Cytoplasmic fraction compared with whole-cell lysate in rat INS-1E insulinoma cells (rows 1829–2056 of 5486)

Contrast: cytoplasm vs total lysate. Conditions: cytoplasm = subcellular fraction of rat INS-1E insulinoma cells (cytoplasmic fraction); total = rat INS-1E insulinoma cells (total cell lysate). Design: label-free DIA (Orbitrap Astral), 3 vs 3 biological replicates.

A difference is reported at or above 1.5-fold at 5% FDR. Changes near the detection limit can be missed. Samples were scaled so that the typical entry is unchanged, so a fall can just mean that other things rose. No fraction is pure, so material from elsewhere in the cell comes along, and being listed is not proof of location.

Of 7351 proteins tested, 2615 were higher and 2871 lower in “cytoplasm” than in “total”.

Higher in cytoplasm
Casp8 (Caspase-8): 2.3x, 3/3 agree; Prkce (Protein kinase C): 2.3x, 3/3 agree; Mapkap1 (Target of rapamycin complex 2 subunit MAPKAP1): 2.3x, 3/3 agree; Irs2 (Insulin receptor substrate 2): 2.3x, 3/3 agree; Snx6 (Sorting nexin): 2.3x, 3/3 agree; Wasf1 (Actin-binding protein WASF1): 2.3x, 3/3 agree; Sowahc (Sosondowah ankyrin repeat domain family member C): 2.3x, 3/3 agree; Ppp1r12c (Protein phosphatase 1 regulatory subunit): 2.3x, 3/3 agree; Atg4a (Cysteine protease): 2.3x, 3/3 agree; Vgll4 (Vestigial like 4 (Drosophila)): 2.3x, 3/3 agree; Ppp1r37 (Protein phosphatase 1 regulatory subunit 37): 2.3x, 3/3 agree; Mtmr3 (Phosphatidylinositol-3,5-bisphosphate 3-phosphatase MTMR3): 2.3x, 3/3 agree; Pgm1 (Phosphoglucomutase-1): 2.3x, 3/3 agree; Pkn1 (Serine/threonine-protein kinase N1): 2.3x, 3/3 agree; Dph1 (2-(3-amino-3-carboxypropyl)histidine synthase subunit 1): 2.3x, 3/3 agree; Tomm34 (Mitochondrial import receptor subunit TOM34): 2.3x, 3/3 agree; Tkfc (Triokinase/FMN cyclase): 2.3x, 3/3 agree; Acp1 (Low molecular weight phosphotyrosine protein phosphatase): 2.3x, 3/3 agree; Agl (Glycogen debranching enzyme): 2.3x, 3/3 agree; Ube2d3 (Ubiquitin-conjugating enzyme E2 D3): 2.3x, 3/3 agree; Cdk4 (Cyclin-dependent kinase 4): 2.3x, 3/3 agree; Lsm1 (U6 snRNA-associated Sm-like protein LSm1): 2.3x, 3/3 agree; Zwilch (Protein zwilch): 2.3x, 3/3 agree; Pygb (Alpha-1,4 glucan phosphorylase): 2.3x, 3/3 agree; Srr (Serine racemase): 2.3x, 3/3 agree.
Cyb5r4 (Cytochrome b5 reductase 4): 2.3x, 3/3 agree; Rap1gds1 (Rap1 GTPase-GDP dissociation stimulator 1): 2.3x, 3/3 agree; Uba7 (Ubiquitin-like modifier activating enzyme 7): 2.3x, 3/3 agree; Pfkfb3 (6-phosphofructo-2-kinase/fructose-2,6-bisphosphatase 3): 2.3x, 3/3 agree; Kntc1 (Kinetochore associated 1): 2.3x, 3/3 agree; Psma6 (Proteasome subunit alpha type-6): 2.3x, 3/3 agree; Dnm2 (Dynamin-2): 2.3x, 3/3 agree; Arih2 (E3 ubiquitin-protein ligase ARIH2): 2.3x, 3/3 agree; Aacs (Acetoacetyl-CoA synthetase): 2.3x, 3/3 agree; Aldh16a1 (Aldehyde dehydrogenase family 16 member A1): 2.3x, 3/3 agree; Sult1d1 (Sulfotransferase 1 family member D1): 2.3x, 3/3 agree; Psmg3 (Proteasome assembly chaperone 3): 2.3x, 3/3 agree; Exoc7 (Exocyst complex component 7): 2.3x, 3/3 agree; Smyd5 (Protein-lysine N-trimethyltransferase SMYD5): 2.3x, 3/3 agree; Ppp3cb (Serine/threonine-protein phosphatase 2B catalytic subunit beta isoform): 2.3x, 3/3 agree; Foxo4 (Forkhead box O4): 2.3x, 3/3 agree; Actr1a (Actin related protein 1A): 2.3x, 3/3 agree; Hecw2 (HECT-type E3 ubiquitin transferase): 2.3x, 3/3 agree; Dennd6a (DENN domain containing 6A): 2.3x, 3/3 agree; Ubfd1 (Ubiquitin family domain containing 1): 2.3x, 3/3 agree; Rabep1 (Rab GTPase-binding effector protein 1): 2.3x, 3/3 agree; Sfr1 (Swi5-dependent recombination DNA repair protein 1 homolog): 2.3x, 3/3 agree; Cbl (E3 ubiquitin-protein ligase CBL): 2.3x, 3/3 agree; Lactb2 (Endoribonuclease LACTB2): 2.3x, 3/3 agree; Gmppa (Mannose-1-phosphate guanylyltransferase regulatory subunit alpha): 2.3x, 3/3 agree.
Lrrc40 (Leucine rich repeat containing 40): 2.3x, 3/3 agree; Tesk2 (Dual specificity testis-specific protein kinase 2): 2.3x, 3/3 agree; Pggt1b (Geranylgeranyl transferase type-1 subunit beta): 2.3x, 3/3 agree; Kti12 (Protein KTI12 homolog): 2.3x, 3/3 agree; Mtap (S-methyl-5'-thioadenosine phosphorylase): 2.3x, 3/3 agree; Ahcyl2 (Adenosylhomocysteinase-like 2): 2.3x, 3/3 agree; Nsun6 (NOP2/Sun RNA methyltransferase 6): 2.3x, 3/3 agree; Nxn (Nucleoredoxin): 2.3x, 3/3 agree; Tom1l1 (TOM1-like protein 1): 2.3x, 3/3 agree; Ppip5k2 (Inositol hexakisphosphate and diphosphoinositol-pentakisphosphate kinase): 2.3x, 3/3 agree; Ncdn (Neurochondrin): 2.3x, 3/3 agree; Cygb (Cytoglobin): 2.3x, 3/3 agree; Gdpgp1 (GDP-D-glucose phosphorylase 1): 2.3x, 3/3 agree; Arhgap5 (Rho GTPase-activating protein 5): 2.3x, 3/3 agree; Trip13 (Pachytene checkpoint protein 2 homolog): 2.3x, 3/3 agree; Inppl1 (Phosphatidylinositol 3,4,5-trisphosphate 5-phosphatase 2): 2.3x, 3/3 agree; Pafah1b1 (Platelet-activating factor acetylhydrolase IB subunit alpha): 2.3x, 3/3 agree; Shpk (Sedoheptulokinase): 2.3x, 3/3 agree; Pbdc1 (Polysaccharide biosynthesis domain containing 1): 2.3x, 3/3 agree; Anks3 (Ankyrin repeat and SAM domain-containing protein 3): 2.3x, 3/3 agree; Prtfdc1 (Phosphoribosyl transferase domain containing 1): 2.3x, 3/3 agree; Lrrc47 (Leucine rich repeat containing 47): 2.3x, 3/3 agree; Mat1a (S-adenosylmethionine synthase): 2.3x, 3/3 agree; Rabepk (Rab9 effector protein with kelch motifs): 2.3x, 3/3 agree; Tbc1d24 (TBC1 domain family member 24): 2.3x, 3/3 agree.
Galt (Galactose-1-phosphate uridylyltransferase): 2.3x, 3/3 agree; Cdin1 (CDAN1-interacting nuclease 1): 2.3x, 3/3 agree; Ctps2 (CTP synthase 2): 2.3x, 3/3 agree; Radil (Rap associating with DIL domain): 2.3x, 3/3 agree; Sepsecs (O-phosphoseryl-tRNA(Sec) selenium transferase): 2.3x, 3/3 agree; Hddc2 (5'-deoxynucleotidase HDDC2): 2.3x, 3/3 agree; Cip2a (Cellular inhibitor of PP2A): 2.3x, 3/3 agree; Gid8 (GID complex subunit 8 homolog): 2.3x, 3/3 agree; Jmy (Junction mediating and regulatory protein, p53 cofactor): 2.3x, 3/3 agree; Prkcb (Protein kinase C beta type): 2.3x, 3/3 agree; Pacs1 (Phosphofurin acidic cluster sorting protein 1): 2.3x, 3/3 agree; Coro7 (Coronin-7): 2.3x, 3/3 agree; Bax (BCL2 associated X, apoptosis regulator): 2.3x, 3/3 agree; Tubb4b (Tubulin beta chain): 2.3x, 3/3 agree; Ralgps2 (Ral GEF with PH domain and SH3 binding motif 2): 2.3x, 3/3 agree; Dnm3 (dynamin GTPase): 2.3x, 3/3 agree; Appbp2 (Amyloid protein-binding protein 2): 2.3x, 3/3 agree; Agfg2 (ArfGAP with FG repeats 2): 2.3x, 3/3 agree; Phlpp2 (PH domain leucine-rich repeat-containing protein phosphatase 2): 2.3x, 3/3 agree; Khk (Ketohexokinase): 2.3x, 3/3 agree; Pdpk1 (3-phosphoinositide-dependent protein kinase 1): 2.3x, 3/3 agree; Arhgef10l (Rho guanine nucleotide exchange factor 10-like protein): 2.3x, 3/3 agree; Trmt11 (tRNA (guanine(10)-N(2))-methyltransferase TRMT11): 2.3x, 3/3 agree; Vps37c (VPS37C subunit of ESCRT-I): 2.3x, 3/3 agree; Ppip5k1 (Inositol hexakisphosphate and diphosphoinositol-pentakisphosphate kinase): 2.3x, 3/3 agree.
Akt1 (RAC-alpha serine/threonine-protein kinase): 2.3x, 3/3 agree; Pip4k2b (Phosphatidylinositol 5-phosphate 4-kinase type-2 beta): 2.3x, 3/3 agree; Limk1 (LIM domain kinase 1): 2.3x, 3/3 agree; Elp1 (Elongator complex protein 1): 2.3x, 3/3 agree; Anxa4 (Annexin): 2.3x, 3/3 agree; Mtmr12 (Myotubularin-related protein 12): 2.3x, 3/3 agree; Akr7a2 (Aflatoxin B1 aldehyde reductase member 2): 2.3x, 3/3 agree; Castor2 (Cytosolic arginine sensor for mTORC1 subunit 2): 2.3x, 3/3 agree; Rabl2 (RAB, member of RAS oncogene family like 2): 2.3x, 3/3 agree; Nans (N-acetylneuraminate-9-phosphate synthase): 2.3x, 3/3 agree; Ppp3ca (Protein phosphatase 3 catalytic subunit alpha): 2.3x, 3/3 agree; Tssc4 (U5 small nuclear ribonucleoprotein TSSC4): 2.3x, 3/3 agree; Arhgap18 (Rho GTPase-activating protein 18): 2.3x, 3/3 agree; Chmp2b (Charged multivesicular body protein 2B): 2.3x, 3/3 agree.

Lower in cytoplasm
Sigirr (Single Ig and TIR domain containing): 8.9x, 2/2 agree; Gnl3 (Guanine nucleotide-binding protein-like 3): 8.9x, 3/3 agree; Gnb4 (Guanine nucleotide-binding protein subunit beta-4): 8.9x, 3/3 agree; Itpr1 (Inositol 1,4,5-trisphosphate receptor): 8.9x, 3/3 agree; Lnpep (Leucyl-cystinyl aminopeptidase): 8.9x, 3/3 agree; Kif22 (Kinesin-like protein KIF22): 8.9x, 3/3 agree; Hnrnph3 (Heterogeneous nuclear ribonucleoprotein H3): 8.9x, 3/3 agree; Golm1 (Golgi membrane protein 1): 8.9x, 2/2 agree; Pla2g15 (Lysosomal phospholipase A and acyltransferase): 8.9x, 2/2 agree.
Slc12a7 (Solute carrier family 12 member 7): 8.9x, 2/2 agree; Arvcf (ARVCF, delta catenin family member): 8.8x, 3/3 agree; Patz1 (POZ (BTB) and AT hook containing zinc finger 1): 8.8x, 2/2 agree; Synpo2 (Synaptopodin-2): 8.8x, 3/3 agree; Itga6 (Integrin subunit alpha 6): 8.8x, 2/2 agree; Ing3 (Inhibitor of growth protein 3): 8.8x, 3/3 agree; Igfbp7 (Insulin-like growth factor binding protein 7): 8.8x, 3/3 agree; Pelp1 (Proline-, glutamic acid- and leucine-rich protein 1): 8.8x, 3/3 agree; Nipal3 (NIPA-like domain containing 3): 8.8x, 3/3 agree.
Ptprz1 (Receptor-type tyrosine-protein phosphatase zeta): 8.8x, 3/3 agree; Baz1b (Tyrosine-protein kinase BAZ1B): 8.8x, 2/2 agree; Pax6 (Paired box protein Pax-6): 8.8x, 3/3 agree; Kifc1 (Kinesin-like protein KIFC1): 8.8x, 3/3 agree; Noc2l (NOC2-like nucleolar associated transcriptional repressor): 8.7x, 2/2 agree; Hnrnpa1 (Heterogeneous nuclear ribonucleoprotein A1): 8.7x, 3/3 agree; Fxyd6 (FXYD domain-containing ion transport regulator 6): 8.7x, 2/2 agree; Ncoa5 (Nuclear receptor coactivator 5): 8.7x, 2/2 agree; Srbd1 (S1 RNA-binding domain-containing protein 1): 8.7x, 3/3 agree.
Hnrnpa2b1 (Heterogeneous nuclear ribonucleoproteins A2/B1): 8.7x, 3/3 agree; Itpr3 (Inositol 1,4,5-trisphosphate-gated calcium channel ITPR3): 8.7x, 3/3 agree; Zfp37 (Zinc finger protein 37): 8.7x, 3/3 agree; Ints13 (Integrator complex subunit 13): 8.7x, 3/3 agree; Hgfac (Hepatocyte growth factor activator serine protease): 8.7x, 3/3 agree; Polr1e (RNA polymerase I subunit E): 8.7x, 3/3 agree; Rfc1 (Replication factor C subunit 1): 8.7x, 3/3 agree; Nucb2 (Nucleobindin-2): 8.7x, 3/3 agree; Tead1 (TEA domain transcription factor 1): 8.7x, 3/3 agree.
Ppan (Peter pan homolog): 8.7x, 3/3 agree; Ube4a (Ubiquitin conjugation factor E4 A): 8.7x, 3/3 agree; Polr1g (DNA-directed RNA polymerase I subunit RPA34): 8.7x, 2/2 agree; Gtf2h2 (General transcription factor IIH subunit 2): 8.7x, 3/3 agree; Galns (N-acetylgalactosamine-6-sulfatase): 8.6x, 2/2 agree; Rhod (Ras homolog family member D): 8.6x, 3/3 agree; Kdf1 (Keratinocyte differentiation factor 1): 8.6x, 2/2 agree; Orc3 (Origin recognition complex subunit 3): 8.6x, 3/3 agree; Rbmx (RNA-binding motif protein, X chromosome): 8.6x, 3/3 agree.
Rspo4 (R-spondin 4): 8.6x, 3/3 agree; Sgsm2 (Small G protein signaling modulator 2): 8.6x, 2/2 agree; Copb2 (Coatomer subunit beta'): 8.6x, 3/3 agree; Nup133 (Nuclear pore complex protein Nup133): 8.6x, 3/3 agree; Efcab14 (EF-hand calcium binding domain 14): 8.6x, 3/3 agree; Vldlr (Very low-density lipoprotein receptor): 8.6x, 3/3 agree; Slc30a1 (Proton-coupled zinc antiporter SLC30A1): 8.6x, 2/2 agree; Kcnk6 (Potassium channel subfamily K member 6): 8.5x, 2/2 agree; Cystm1 (Cysteine-rich and transmembrane domain-containing protein 1): 8.5x, 2/2 agree.
Nol6 (Nucleolar protein 6): 8.5x, 3/3 agree; Slc9a6 (Sodium/hydrogen exchanger 6): 8.5x, 3/3 agree; Nenf (Neudesin): 8.5x, 3/3 agree; Rbm15 (RNA binding motif protein 15): 8.5x, 2/2 agree; Xrcc1 (DNA repair protein XRCC1): 8.5x, 3/3 agree; Efr3b (EFR3 homolog B): 8.5x, 3/3 agree; Golga7b (Golgin A7 family, member B): 8.5x, 3/3 agree; Hnrnpdl (Heterogeneous nuclear ribonucleoprotein D-like): 8.5x, 3/3 agree; Cd59b (CD59 glycoprotein): 8.5x, 3/3 agree.
Cope (Coatomer subunit epsilon): 8.5x, 3/3 agree; Cpsf4 (Cleavage and polyadenylation specificity factor subunit 4): 8.5x, 3/3 agree; Ddx31 (ATP-dependent RNA helicase): 8.5x, 3/3 agree; Ptp4a1 (Protein tyrosine phosphatase type IVA 1): 8.5x, 2/2 agree; St8sia1 (Alpha-N-acetylneuraminide alpha-2,8-sialyltransferase): 8.5x, 3/3 agree; Zmym4 (Zinc finger MYM-type containing 4): 8.5x, 3/3 agree; Gna11 (Guanine nucleotide-binding protein subunit alpha): 8.5x, 3/3 agree; Gnai3 (Guanine nucleotide-binding protein G(i) subunit alpha-3): 8.5x, 3/3 agree; Sugp2 (SURP and G patch domain containing 2): 8.5x, 3/3 agree.
Scamp5 (Secretory carrier-associated membrane protein 5): 8.4x, 2/2 agree; Rcn2 (Reticulocalbin-2): 8.4x, 2/2 agree; Stx16 (Syntaxin 16): 8.4x, 3/3 agree; Snrpa (U1 small nuclear ribonucleoprotein A): 8.4x, 3/3 agree; Bcl2 (Apoptosis regulator Bcl-2): 8.4x, 3/3 agree; Hnrnph1 (Heterogeneous nuclear ribonucleoprotein H2): 8.4x, 3/3 agree; Slc9a8 (Sodium/hydrogen exchanger): 8.3x, 3/3 agree; Prrt1 (Proline-rich transmembrane protein 1): 8.3x, 2/2 agree; Gnai1 (Guanine nucleotide-binding protein G(i) subunit alpha-1): 8.3x, 3/3 agree.
Scaf4 (SR-related CTD-associated factor 4): 8.3x, 3/3 agree; Rcl1 (RNA 3'-terminal phosphate cyclase-like protein): 8.3x, 3/3 agree; Ints14 (Integrator complex subunit 14): 8.2x, 3/3 agree; Nip7 (60S ribosome subunit biogenesis protein NIP7 homolog): 8.2x, 3/3 agree; Med14 (Mediator of RNA polymerase II transcription subunit 14): 8.2x, 2/2 agree; Lrp1 (Prolow-density lipoprotein receptor-related protein 1): 8.2x, 3/3 agree; Fyttd1 (UAP56-interacting factor): 8.2x, 3/3 agree; Morc2 (MORC family CW-type zinc finger 2): 8.2x, 3/3 agree; Lmtk2 (Serine/threonine-protein kinase LMTK2): 8.2x, 2/2 agree.
Ep400 (E1A-binding protein p400): 8.2x, 2/2 agree; Rad50 (DNA repair protein RAD50): 8.2x, 3/3 agree; Adam10 (Disintegrin and metalloproteinase domain-containing protein 10): 8.2x, 2/2 agree; Tll1 (Metalloendopeptidase): 8.1x, 3/3 agree; Rps19bp1 (Active regulator of SIRT1): 8.1x, 2/2 agree; Stag1 (Cohesin subunit SA): 8.1x, 2/2 agree; Asxl2 (ASXL transcriptional regulator 2): 8.1x, 3/3 agree; A0ABK0L4T4 (RRM domain-containing protein): 8.1x, 3/3 agree; Arid1a (AT-rich interaction domain 1A): 8.1x, 3/3 agree.
Ak4 (Adenylate kinase 4, mitochondrial): 8.1x, 3/3 agree; Rprd2 (Regulation of nuclear pre-mRNA domain containing 2): 8.1x, 3/3 agree; Ing2 (Inhibitor of growth protein): 8.1x, 2/2 agree; Arl8a (ADP-ribosylation factor like GTPase 8A): 8x, 3/3 agree; Stx7 (Syntaxin-7): 8x, 3/3 agree; Pam (Peptidylglycine alpha-amidating monooxygenase): 8x, 3/3 agree; Bms1 (BMS1 ribosome biogenesis factor): 8x, 2/2 agree; Copa (Coatomer subunit alpha): 8x, 3/3 agree; Cacna2d1 (Calcium voltage-gated channel auxiliary subunit alpha2delta 1): 8x, 3/3 agree.
Dmap1 (DNA methyltransferase 1-associated protein 1): 8x, 3/3 agree; Man1a2 (alpha-1,2-Mannosidase): 8x, 2/2 agree; Ddx27 (Probable ATP-dependent RNA helicase DDX27): 8x, 3/3 agree; Brd2 (Bromodomain-containing protein 2): 8x, 3/3 agree; Cd81 (Tetraspanin): 8x, 3/3 agree; Mllt10 (MLLT10, histone lysine methyltransferase DOT1L cofactor): 8x, 2/2 agree.